Title: RPS12 – 40S ribosomal protein S12 in Canis lupus

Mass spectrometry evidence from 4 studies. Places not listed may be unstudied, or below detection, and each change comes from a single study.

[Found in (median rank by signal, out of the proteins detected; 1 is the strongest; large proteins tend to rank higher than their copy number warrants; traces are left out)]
• endothelial colony-forming cells [rank 240 of 7200 (1 study)]

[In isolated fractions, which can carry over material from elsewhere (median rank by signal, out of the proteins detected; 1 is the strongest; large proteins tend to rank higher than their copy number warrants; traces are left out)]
• dog uterine stromal cells, extracellular vesicles [rank 330 of 2200 (1 study)]
• proximal colon, mucus [rank 660 of 3200 (1 study)]
• cecum, mucus [rank 620 of 2700 (1 study)]
• jejunum, mucus [rank 880 of 3500 (1 study)]
• duodenum, mucus [rank 890 of 3300 (1 study)]
• ileum, mucus [rank 890 of 3100 (1 study)]

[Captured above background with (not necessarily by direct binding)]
• Pals1-APEX2-EGFP (0 min) vs NES-APEX2 control [streptavidin pull-downs of APEX2 proximity-labelled proteins from MDCK-II cells]: 2.4× (n=4)